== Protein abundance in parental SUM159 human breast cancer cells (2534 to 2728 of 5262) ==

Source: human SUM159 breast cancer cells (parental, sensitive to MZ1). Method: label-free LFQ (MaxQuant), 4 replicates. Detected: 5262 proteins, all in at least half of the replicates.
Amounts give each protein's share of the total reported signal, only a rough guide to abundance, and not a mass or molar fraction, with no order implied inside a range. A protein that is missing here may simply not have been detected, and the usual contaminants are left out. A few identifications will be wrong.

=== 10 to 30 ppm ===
Iron-sulfur clusters transporter ABCB7, mitochondrial (ABCB7); Abl interactor 2 (ABI2); Acyl-CoA-binding domain-containing protein 5 (ACBD5); Lysosomal acid phosphatase (ACP2); Acetyl-coenzyme A synthetase, cytoplasmic (ACSS2); Disintegrin and metalloproteinase domain-containing protein 10 (ADAM10); Adipose-secreted signaling protein (ADISSP); ADP-ribosylhydrolase ARH3 (ADPRS); Glycogen debranching enzyme (AGL); Adenylate kinase isoenzyme 6 (AK6); Aldehyde dehydrogenase family 3 member A2 (ALDH3A2); Rabankyrin-5 (ANKFY1); ADP-ribosylation factor-like protein 8A (ARL8A); ADP-ribosylation factor-like protein 8B (ARL8B); Activating signal cointegrator 1 complex subunit 1 (ASCC1); Activating signal cointegrator 1 complex subunit 2 (ASCC2); Tether containing UBX domain for GLUT4 (ASPSCR1); Atlastin-2 (ATL2); ATPase inhibitor, mitochondrial (ATP5IF1); V-type proton ATPase subunit S1 (ATP6AP1); V-type proton ATPase subunit C 1 (ATP6V1C1); Beta-1,3-glucosyltransferase (B3GLCT); B-cell lymphoma/leukemia 10 (BCL10); Myc box-dependent-interacting protein 1 (BIN1); TATA-binding protein-associated factor 172 (BTAF1).
Complement C3 (C3); Coiled-coil domain-containing protein 86 (CCDC86); CD2 antigen cytoplasmic tail-binding protein 2 (CD2BP2); Cell division cycle protein 16 homolog (CDC16); Cyclin-dependent kinase 5 (CDK5); Glutathione-specific gamma-glutamylcyclotransferase 2 (CHAC2); Cytosolic iron-sulfur assembly component 2B (CIAO2B); Mitochondrial disaggregase (CLPB); Protein CMSS1 (CMSS1); Protein canopy homolog 3 (CNPY3); COMM domain-containing protein 3 (COMMD3); Cytochrome c oxidase assembly protein COX20, mitochondrial (COX20); Cleavage and polyadenylation specificity factor subunit 2 (CPSF2); Cysteine and glycine-rich protein 2 (CSRP2); Spliceosome-associated protein CWC15 homolog (CWC15); Dystroglycan 1 (DAG1); mRNA-decapping enzyme 1A (DCP1A); Probable ATP-dependent RNA helicase DDX41 (DDX41); Death-inducer obliterator 1 (DIDO1); Disks large homolog 1 (DLG1); Zinc finger protein ubi-d4 (DPF2); Diphthine methyl ester synthase (DPH5); ER degradation-enhancing alpha-mannosidase-like protein 3 (EDEM3); ER membrane protein complex subunit 2 (EMC2); Echinoderm microtubule-associated protein-like 3 (EML3).
Alpha-endosulfine (ENSA); DNA excision repair protein ERCC-6-like (ERCC6L); Exosome complex component CSL4 (EXOSC1); FAST kinase domain-containing protein 2, mitochondrial (FASTKD2); Filamin-binding LIM protein 1 (FBLIM1); Ferrochelatase, mitochondrial (FECH); Peptidyl-prolyl cis-trans isomerase FKBP5 (FKBP5); Fragile X messenger ribonucleoprotein 1 (FMR1); Glutaredoxin-related protein 5, mitochondrial (GLRX5); Guanine nucleotide-binding protein subunit alpha-13 (GNA13); Golgi phosphoprotein 3 (GOLPH3); Glycogen synthase kinase-3 alpha (GSK3A); General transcription factor 3C polypeptide 5 (GTF3C5); Histone deacetylase 1 (HDAC1); HEAT repeat-containing protein 3 (HEATR3); Huntingtin-interacting protein 1 (HIP1); Heterogeneous nuclear ribonucleoprotein L-like (HNRNPLL); Isoamyl acetate-hydrolyzing esterase 1 homolog (IAH1); Interleukin-1 receptor accessory protein (IL1RAP); Probable E3 ubiquitin-protein ligase IRF2BPL (IRF2BPL); Integrin alpha-6 (ITGA6); Integrin beta-3 (ITGB3); Inositol-trisphosphate 3-kinase C (ITPKC); Transcription factor JunB (JUNB); Kinesin-like protein KIF20A (KIF20A).
Kynurenine--oxoglutarate transaminase 3 (KYAT3); Ribosomal biogenesis protein LAS1L (LAS1L); Lipase maturation factor 2 (LMF2); Leucyl-cystinyl aminopeptidase (LNPEP); U6 snRNA-associated Sm-like protein LSm5 (LSM5); Acyl-protein thioesterase 2 (LYPLA2); Leucine zipper transcription factor-like protein 1 (LZTFL1); Lysosomal alpha-mannosidase (MAN2B1); Microtubule-associated protein 1S (MAP1S); MAP7 domain-containing protein 1 (MAP7D1); Methyl-CpG-binding domain protein 2 (MBD2); Methylcrotonoyl-CoA carboxylase subunit alpha, mitochondrial (MCCC1); Methionine aminopeptidase 1 (METAP1); Microfibrillar-associated protein 1 (MFAP1); U3 small nucleolar ribonucleoprotein protein MPP10 (MPHOSPH10); Large ribosomal subunit protein uL2m (MRPL2); Small ribosomal subunit protein uS9m (MRPS9); Diphosphomevalonate decarboxylase (MVD); Unconventional myosin-IXb (MYO9B); Nuclear receptor coactivator 7 (NCOA7); Neuronal calcium sensor 1 (NCS1); NADH dehydrogenase [ubiquinone] 1 alpha subcomplex subunit 5 (NDUFA5); NADH dehydrogenase [ubiquinone] 1 beta subcomplex subunit 11, mitochondrial (NDUFB11); Adaptin ear-binding coat-associated protein 2 (NECAP2); Nectin-2 (NECTIN2).
Sialidase-1 (NEU1); Nuclear factor 1 C-type (NFIC); Polynucleotide 5'-hydroxyl-kinase NOL9 (NOL9); H/ACA ribonucleoprotein complex subunit 3 (NOP10); Ribosome biogenesis protein NOP53 (NOP53); Nurim (NRM); 5'(3')-deoxyribonucleotidase, cytosolic type (NT5C); Cytosolic Fe-S cluster assembly factor NUBP2 (NUBP2); Protein numb homolog (NUMB); Oxysterol-binding protein-related protein 3 (OSBPL3); Phosphofurin acidic cluster sorting protein 1 (PACS1); Poly(A)-specific ribonuclease PARN (PARN); PCI domain-containing protein 2 (PCID2); Pyruvate dehydrogenase phosphatase regulatory subunit, mitochondrial (PDPR); Glucose 1,6-bisphosphate synthase (PGM2L1); Phosphorylated adapter RNA export protein (PHAX); PHD finger protein 6 (PHF6); Phosphatidylinositol 4-phosphate 3-kinase C2 domain-containing subunit alpha (PIK3C2A); Phosphatidylinositol 3-kinase catalytic subunit type 3 (PIK3C3); Phosphoinositide 3-kinase regulatory subunit 4 (PIK3R4); PITH domain-containing protein 1 (PITHD1); Urokinase-type plasminogen activator (PLAU); DNA polymerase epsilon subunit 3 (POLE3); DNA-directed RNA polymerase I subunit RPA2 (POLR1B); DNA-directed RNA polymerase I subunit RPA43 (POLR1F).
Peptidyl-prolyl cis-trans isomerase E (PPIE); Protein phosphatase inhibitor 2 (PPP1R2/PPP1R2B); Protein phosphatase 3 catalytic subunit alpha (PPP3CA); Serine/threonine-protein phosphatase 4 regulatory subunit 1 (PPP4R1); Peptidylprolyl isomerase domain and WD repeat-containing protein 1 (PPWD1); Protein regulator of cytokinesis 1 (PRC1); Phosphatidylserine synthase 1 (PTDSS1); Prostaglandin G/H synthase 2 (PTGS2); Tyrosine-protein phosphatase non-receptor type 12 (PTPN12); Uncharacterized protein FLJ45252 (Q6ZSR9); Ras-related protein Rab-3D (RAB3D); Ras-related protein Rab-5B (RAB5B); Rab-like protein 6 (RABL6); Ras-related protein Ral-A (RALA); Ran-binding protein 9 (RANBP9); RNA-binding protein 12B (RBM12B); RNA-binding protein 34 (RBM34); REST corepressor 1 (RCOR1); RAB11-binding protein RELCH (RELCH); RRP15-like protein (RRP15); Ribosomal RNA-processing protein 8 (RRP8); RNA polymerase-associated protein RTF1 homolog (RTF1); Sterile alpha motif domain-containing protein 9 (SAMD9); NAD(+) hydrolase SARM1 (SARM1); Secretory carrier-associated membrane protein 2 (SCAMP2).
Stearoyl-CoA desaturase (SCD); Protein transport protein Sec61 subunit gamma (SEC61G); Nucleoporin SEH1 (SEH1L); Solute carrier family 12 member 4 (SLC12A4); Monocarboxylate transporter 1 (SLC16A1); Kanadaptin (SLC4A1AP); Sorting nexin-27 (SNX27); Kinetochore protein Spc25 (SPC25); Sepiapterin reductase (SPR); Signal transducing adapter molecule 2 (STAM2); STING ER exit protein (STEEP1); Serine/threonine-protein kinase 24 (STK24); Striatin-4 (STRN4); Syntaxin-binding protein 2 (STXBP2); Synaptojanin-2 (SYNJ2); Synaptopodin (SYNPO); Antigen peptide transporter 2 (TAP2); Telomeric repeat-binding factor 2-interacting protein 1 (TERF2IP); Testin (TES); Fructose-2,6-bisphosphatase TIGAR (TIGAR); Transmembrane emp24 domain-containing protein 2 (TMED2); TATA element modulatory factor (TMF1); Thioredoxin-related transmembrane protein 2 (TMX2); EKC/KEOPS complex subunit TP53RK (TP53RK); Tumor necrosis factor receptor type 1-associated DEATH domain protein (TRADD).
tRNA (adenine(58)-N(1))-methyltransferase non-catalytic subunit TRM6 (TRMT6); CCA tRNA nucleotidyltransferase 1, mitochondrial (TRNT1); Thiosulfate sulfurtransferase (TST); Ubiquitin-like modifier-activating enzyme 5 (UBA5); Ubiquitin-conjugating enzyme E2 Z (UBE2Z); Ubiquitin-fold modifier-conjugating enzyme 1 (UFC1); Uridine phosphorylase 1 (UPP1); Cytochrome b-c1 complex subunit 6, mitochondrial (UQCRH/UQCRHL); Nucleolar pre-ribosomal-associated protein 1 (URB1); Ubiquitin carboxyl-terminal hydrolase 8 (USP8); U3 small nucleolar RNA-associated protein 6 homolog (UTP6); Vesicle-associated membrane protein 7 (VAMP7); Actin nucleation-promoting factor WASL (WASL); WW domain-binding protein 2 (WBP2); WD repeat-containing protein 11 (WDR11); WD repeat-containing protein 44 (WDR44); WD repeat-containing protein 70 (WDR70); Protein wntless homolog (WLS); Serine/threonine-protein kinase WNK1 (WNK1); Zinc finger CCHC domain-containing protein 8 (ZCCHC8).